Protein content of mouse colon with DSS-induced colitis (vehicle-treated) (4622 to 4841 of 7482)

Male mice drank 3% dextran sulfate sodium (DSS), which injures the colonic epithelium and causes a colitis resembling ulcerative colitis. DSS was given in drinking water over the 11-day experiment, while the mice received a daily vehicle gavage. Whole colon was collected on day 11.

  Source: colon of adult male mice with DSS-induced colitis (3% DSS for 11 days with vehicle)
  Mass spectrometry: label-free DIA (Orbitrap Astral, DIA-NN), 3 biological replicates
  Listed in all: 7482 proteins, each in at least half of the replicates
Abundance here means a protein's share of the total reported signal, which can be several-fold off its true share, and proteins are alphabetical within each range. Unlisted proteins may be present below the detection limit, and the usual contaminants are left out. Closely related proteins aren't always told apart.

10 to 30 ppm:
Abcb10 (ATP-binding cassette sub-family B member 10, mitochondrial) [Q9JI39]; Abcc4 (ATP-binding cassette sub-family C member 4) [E9Q236]; Acad10 (Acyl-CoA dehydrogenase family member 10) [Q8K370]; Adgre1 (Adhesion G protein-coupled receptor E1) [Q61549]; Adissp (Adipose-secreted signaling protein) [Q9D1K7]; Afg1l (AFG1-like ATPase) [Q3V384]; Agpat3 (1-acyl-sn-glycerol-3-phosphate acyltransferase gamma) [Q9D517]; Agpat5 (1-acyl-sn-glycerol-3-phosphate acyltransferase epsilon) [Q9D1E8]; Agt (Angiotensinogen) [A0A5F8MPW1]; Akap13 (A kinase (PRKA) anchor protein 13) [A0A140LJJ5]; Aldh1a3 (Retinaldehyde dehydrogenase 3) [Q9JHW9]; Alg9 (Alpha-1,2-mannosyltransferase ALG9) [Q8VDI9]; Anks1a (Ankyrin repeat and SAM domain-containing protein 1A) [P59672]; Antkmt (Adenine nucleotide translocase lysine N-methyltransferase) [Q501J2]; Ap1s2 (AP complex subunit sigma) [Q3TIV9]; Arhgef10l (Rho guanine nucleotide exchange factor 10-like protein) [A2AWP8]; Arhgef12 (Rho guanine nucleotide exchange factor 12) [Q8R4H2]; Asrgl1 (Isoaspartyl peptidase/L-asparaginase) [Q8C0M9]; Atg4b (Cysteine protease ATG4B) [Q8BGE6].
Atp2a1 (Sarcoplasmic/endoplasmic reticulum calcium ATPase 1) [Q8R429]; Baiap2 (BAR/IMD domain-containing adapter protein 2) [B1AZ46]; Bcr (Breakpoint cluster region protein) [Q6PAJ1]; C1s1 (Complement component 1, s subcomponent 1) [E9Q6C2]; C4bpa (C4b-binding protein) [P08607]; Capn7 (Calpain-7) [Q9R1S8]; Cav2 (Caveolin-2) [Q9WVC3]; Ccdc51 (Mitochondrial potassium channel) [Q3URS9]; Cd274 (Programmed cell death 1 ligand 1) [Q9EP73]; Cd55 (Complement decay-accelerating factor, GPI-anchored) [Q61475]; Cdc27 (Cell division cycle protein 27 homolog) [A2A6Q5]; Cdc42bpg (Serine/threonine-protein kinase MRCK gamma) [Q80UW5]; Cdc42ep1 (Cdc42 effector protein 1) [Q91W92]; Cebpb (CCAAT/enhancer-binding protein beta) [P28033]; Celf2 (CUGBP Elav-like family member 2) [A0AAA9WVX7]; Cep55 (Centrosomal protein of 55 kDa) [Q8BT07]; Cfhr4 (Complement factor H-related 4) [E9PUM5]; Chd1l (Chromodomain-helicase-DNA-binding protein 1-like) [Q9CXF7]; Chrac1 (Chromatin accessibility complex protein 1) [Q9JKP8].
Clca4a (Chloride channel accessory 4A) [A0A5F8MQB6]; Clpb (Mitochondrial disaggregase) [Q60649]; Clptm1l (Lipid scramblase CLPTM1L) [Q8BXA5]; Cox16 (Cytochrome c oxidase assembly protein COX16 homolog, mitochondrial) [Q9CR63]; Crmp1 (Dihydropyrimidinase-related protein 1) [P97427]; Csnk1d (Casein kinase I isoform delta) [Q9DC28]; Cyp2d26 (Cytochrome P450) [A0A0R4IZY2]; Cyria (CYFIP-related Rac1 interactor A) [Q8BHZ0]; Dhrs3 (Short-chain dehydrogenase/reductase 3) [O88876]; Dis3l2 (DIS3-like exonuclease 2) [Q8CI75]; Dnajb5 (DnaJ homolog subfamily B member 5) [O89114]; Dpp4 (Dipeptidyl peptidase 4) [P28843]; Dtd1 (D-aminoacyl-tRNA deacylase 1) [Q9DD18]; Efnb1 (Ephrin-B1) [P52795]; Efr3a (Protein EFR3 homolog A) [Q8BG67]; Eif4e2 (Eukaryotic translation initiation factor 4E type 2) [Q8BMB3]; Elp3 (Elongator complex protein 3) [Q9CZX0]; Epm2aip1 (EPM2A-interacting protein 1) [Q8VEH5]; Ero1b (ERO1-like protein beta) [Q8R2E9].
Esrp2 (Epithelial splicing regulatory protein 2) [Q8K0G8]; Exosc1 (Exosome complex component CSL4) [Q9DAA6]; Exosc8 (Exosome complex component RRP43) [Q9D753]; Fcgr1 (High affinity immunoglobulin gamma Fc receptor I) [P26151]; Fcgr2 (Low affinity immunoglobulin gamma Fc region receptor II) [P08101]; Fcgr3 (Fc receptor, IgG, low affinity III) [A0A0B4J1M6]; Fn3krp (Ketosamine-3-kinase) [Q8K274]; Fnbp4 (Formin-binding protein 4) [Q6ZQ03]; Fndc3b (Fibronectin type III domain containing 3B) [A0A0R4J0H8]; Foxk1 (Forkhead box protein K1) [P42128]; Fzd1 (Frizzled-1) [O70421]; Gas7 (Growth arrest specific 7) [F6QB26]; Gatc (Glutamyl-tRNA(Gln) amidotransferase subunit C, mitochondrial) [Q8CBY0]; Gm12185 (Predicted gene 12185) [Q5NCB2]; Golga1 (Golgin subfamily A member 1) [Q9CW79]; Gpaa1 (GPI-anchor transamidase component GPAA1) [Q9WTK3]; Gpld1 (Phosphatidylinositol-glycan-specific phospholipase D) [Q8VCU2]; Gucy1a1 (Guanylate cyclase soluble subunit alpha-1) [Q9ERL9]; Heatr5a (HEAT repeat-containing protein 5A) [Q5PRF0].
Hras (GTPase HRas) [Q61411]; Hs1bp3 (HCLS1-binding protein 3) [Q3TC93]; Hsdl1 (Inactive hydroxysteroid dehydrogenase-like protein 1) [Q8BTX9]; Il6st (Interleukin-6 receptor subunit beta) [Q00560]; Ints1 (Integrator complex subunit 1) [Q6P4S8]; Ints6 (Integrator complex subunit 6) [Q6PCM2]; Iqsec1 (IQ motif and Sec7 domain 1) [A0A1D5RM83]; Itprid2 (Protein ITPRID2) [Q922B9]; Kct2 (Keratinocyte-associated transmembrane protein 2) [Q8K201]; Klf5 (Krueppel-like factor 5) [Q9Z0Z7]; Lgalsl (Galectin-related protein) [Q8VED9]; Lpgat1 (Lysophosphatidylglycerol acyltransferase 1) [E9QL80]; Lsg1 (Large subunit GTPase 1 homolog) [Q3UM18]; Lysmd2 (LysM and putative peptidoglycan-binding domain-containing protein 2) [G3X915]; Man2a2 (Alpha-mannosidase 2x) [Q8BRK9]; Mcf2l (Guanine nucleotide exchange factor DBS) [Q64096]; Mcmbp (Mini-chromosome maintenance complex-binding protein) [Q8R3C0]; Mettl3 (mRNA m(6)A methyltransferase) [A0A0R4J041]; Mgat4b (Alpha-1,3-mannosyl-glycoprotein 4-beta-N-acetylglucosaminyltransferase B) [Q812F8].
Mob2 (MOB kinase activator 2) [Q8VI63]; Mocs3 (Adenylyltransferase and sulfurtransferase MOCS3) [A2BDX3]; Mphosph6 (M-phase phosphoprotein 6) [Q9D1Q1]; Mrpl33 (Large ribosomal subunit protein bL33m) [Q9CQP0]; Mrps11 (Small ribosomal subunit protein uS11m) [Q9DCA2]; Mrps12 (Small ribosomal subunit protein uS12m) [O35680]; Mrps14 (Small ribosomal subunit protein uS14m) [Q9CR88]; Mrps2 (Small ribosomal subunit protein uS2m) [Q924T2]; Mtnd4 (NADH-ubiquinone oxidoreductase chain 4) [P03911]; Mtus1 (Mitochondrial tumor suppressor 1) [A0A0R4J1L9]; Mul1 (Mitochondrial ubiquitin ligase activator of NFKB 1) [Q8VCM5]; Mvk (Mevalonate kinase) [Q9R008]; Nanp (N-acylneuraminate-9-phosphatase) [Q9CPT3]; Ncaph (Condensin complex subunit 2) [Q8C156]; Nck1 (SH2/SH3 adapter protein Nck1) [Q99M51]; Ndufb2 (NADH dehydrogenase [ubiquinone] 1 beta subcomplex subunit 2, mitochondrial) [Q9CPU2]; Nelfcd (Negative elongation factor D) [Q922L6]; Nf1 (Neurofibromin) [Q04690]; Nfib (Nuclear factor 1 B-type) [P97863].
Nip7 (60S ribosome subunit biogenesis protein NIP7 homolog) [Q9CXK8]; Npc1 (NPC intracellular cholesterol transporter 1) [O35604]; Nudt14 (Uridine diphosphate glucose pyrophosphatase NUDT14) [Q9D142]; Osbpl8 (Oxysterol-binding protein-related protein 8) [B9EJ86]; Otud6b (Deubiquitinase OTUD6B) [Q8K2H2]; Pak4 (Serine/threonine-protein kinase PAK 4) [Q8BTW9]; Pald1 (Paladin) [P70261]; Pals2 (Protein PALS2) [Q9JLB0]; Pck1 (Phosphoenolpyruvate carboxykinase, cytosolic [GTP]) [Q9Z2V4]; Pcsk1 (Neuroendocrine convertase 1) [P63239]; Peak1 (Inactive tyrosine-protein kinase PEAK1) [Q69Z38]; Pgghg (Protein-glucosylgalactosylhydroxylysine glucosidase) [Q8BP56]; Pglyrp2 (N-acetylmuramoyl-L-alanine amidase) [Q8VCS0]; Phactr4 (Phosphatase and actin regulator 4) [Q501J7]; Pigk (GPI-anchor transamidase) [Q9CXY9]; Pik3r4 (Phosphoinositide 3-kinase regulatory subunit 4) [Q8VD65]; Pip4k2b (Phosphatidylinositol 5-phosphate 4-kinase type-2 beta) [Q80XI4]; Plekha5 (Pleckstrin homology domain containing, family A member 5) [E9Q6H8]; Plekha7 (Pleckstrin homology domain containing, family A member 7) [A0A0U1RPA0].
Plekhf1 (Pleckstrin homology domain-containing family F member 1) [Q3TB82]; Ppip5k2 (Inositol hexakisphosphate and diphosphoinositol-pentakisphosphate kinase 2) [Q6ZQB6]; Ppp1r14b (Protein phosphatase 1 regulatory subunit 14B) [Q62084]; Ppp4r1 (Serine/threonine-protein phosphatase 4 regulatory subunit 1) [Q8K2V1]; Prkar2b (cAMP-dependent protein kinase type II-beta regulatory subunit) [P31324]; Prnp (Major prion protein) [P04925]; Prrc2a (Protein PRRC2A) [Q7TSC1]; Ptgs2 (Prostaglandin G/H synthase 2) [Q05769]; Ptprn2 (Receptor-type tyrosine-protein phosphatase N2) [P80560]; Q9D7E4 (UPF0449 protein C19orf25 homolog); Rab24 (Ras-related protein Rab-24) [P35290]; Rab34 (RAB34, member RAS oncogene family) [Q0PD20]; Rabggtb (Geranylgeranyl transferase type-2 subunit beta) [P53612]; Rad50 (DNA repair protein RAD50) [P70388]; Ralgapa2 (Ral GTPase-activating protein subunit alpha-2) [A3KGS3]; Rbm42 (RNA-binding protein 42) [Q91V81]; Rcor1 (REST corepressor 1) [Q8CFE3]; Rdh13 (Retinol dehydrogenase 13) [Q8CEE7]; Rdh14 (Retinol dehydrogenase 14) [Q9ERI6].
Reep3 (Receptor expression-enhancing protein 3) [Q99KK1]; Rfc1 (Replication factor C subunit 1) [P35601]; Rfc3 (Replication factor C subunit 3) [Q8R323]; Rfc5 (Replication factor C subunit 5) [Q9D0F6]; Rnf31 (E3 ubiquitin-protein ligase RNF31) [Q924T7]; Rpl7l1 (Large ribosomal subunit protein uL30-like 1) [Q9D8M4]; Rrp1b (Ribosomal RNA processing protein 1 homolog B) [Q91YK2]; Rtn1 (Reticulon-1) [Q8K0T0]; Rufy3 (RUN and FYVE domain containing 3) [A0A0G2JFT8]; Rwdd4 (RWD domain-containing protein 4) [Q9CPR1]; Sbno1 (Sbno1 protein) [B2RRI2]; Scfd2 (Sec1 family domain-containing protein 2) [Q8BTY8]; Scg3 (Secretogranin-3) [P47867]; Sdr39u1 (Epimerase family protein SDR39U1) [Q5M8N4]; Sec16b (Protein transport protein Sec16B) [Q91XT4]; Seh1l (Nucleoporin SEH1) [Q8R2U0]; Sh2d4a (SH2 domain-containing protein 4A) [Q9D7V1]; Slc12a6 (Solute carrier family 12 member 6) [Q924N4]; Slc26a3 (Chloride anion exchanger) [Q9WVC8].
Slc39a4 (Zinc transporter ZIP4) [Q78IQ7]; Slc5a8 (Sodium-coupled monocarboxylate transporter 1) [Q8BYF6]; Smg5 (Nonsense-mediated mRNA decay factor SMG5) [Q6ZPY2]; Snx14 (Sorting nexin-14) [Q8BHY8]; Sp110 (Sp110 nuclear body protein) [Q8BVK9]; Spin1 (Spindlin-1) [Q61142]; Stambp (STAM-binding protein) [Q9CQ26]; Stk39 (STE20/SPS1-related proline-alanine-rich protein kinase) [Q9Z1W9]; Swi5 (DNA repair protein SWI5 homolog) [A0A0A0MQ99]; Tacc2 (Transforming, acidic coiled-coil containing protein 2) [E9Q8T1]; Tamm41 (Phosphatidate cytidylyltransferase, mitochondrial) [Q3TUH1]; Tbc1d17 (TBC1 domain family member 17) [Q8BYH7]; Tbcel (Tubulin-specific chaperone cofactor E-like protein) [Q8C5W3]; Tbk1 (Serine/threonine-protein kinase TBK1) [Q9WUN2]; Them4 (Acyl-coenzyme A thioesterase THEM4) [Q3UUI3]; Thoc7 (THO complex subunit 7 homolog) [Q7TMY4]; Thtpa (Thiamine-triphosphatase) [Q8JZL3]; Tkfc (Triokinase/FMN cyclase) [Q8VC30]; Tmem160 (Transmembrane protein 160) [Q9D938].
Tmem181a (Transmembrane protein 181A) [Q3U3W2]; Tmem209 (Transmembrane protein 209) [Q8BRG8]; Tmem41b (Transmembrane protein 41B) [Q8K1A5]; Tmem63a (Mechanosensitive cation channel TMEM63A) [Q91YT8]; Tnfaip8l2 (Tumor necrosis factor alpha-induced protein 8-like protein 2) [Q9D8Y7]; Tns2 (Tensin-2) [Q8CGB6]; Tprn (Taperin) [A2AI08]; Trappc13 (Trafficking protein particle complex subunit 13) [Q3TIR1]; Trim3 (Tripartite motif-containing protein 3) [Q9R1R2]; Trim33 (E3 ubiquitin-protein ligase TRIM33) [Q99PP7]; Trmt5 (tRNA (guanine(37)-N(1))-methyltransferase) [Q9D0C4]; Trmu (Mitochondrial tRNA-specific 2-thiouridylase 1) [Q9DAT5]; Tut7 (Terminal uridylyltransferase 7) [Q5BLK4]; Ube2e3 (Ubiquitin-conjugating enzyme E2E 3) [B2FDH0]; Ubl3 (Ubiquitin-like protein 3) [Q9Z2M6]; Ubp1 (Upstream-binding protein 1) [Q811S7]; Ubxn7 (UBX domain-containing protein 7) [G5E8R8]; Uck1 (Uridine-cytidine kinase 1) [P52623]; Uhrf2 (E3 ubiquitin-protein ligase UHRF2) [Q7TMI3].
Urm1 (Ubiquitin-related modifier 1) [Q9D2P4]; Utp14a (U3 small nucleolar RNA-associated protein 14 homolog A) [Q640M1]; Vmp1 (Vacuole membrane protein 1) [Q99KU0]; Washc2 (WASH complex subunit 2) [Q6PGL7]; Wdr70 (WD repeat-containing protein 70) [Q3TWF6]; Wipf1 (WAS/WASL-interacting protein family member 1) [Q8K1I7]; Zc3h11a (Zinc finger CCCH domain-containing protein 11A) [Q6NZF1]; Zc3h14 (Zinc finger CCCH domain-containing protein 14) [Q8BJ05]; Zfand6 (AN1-type zinc finger protein 6) [Q9DCH6]; Zfp638 (Zinc finger protein 638) [A0A0N4SV80]; Znf22 (Zinc finger protein 22) [Q9ERU3].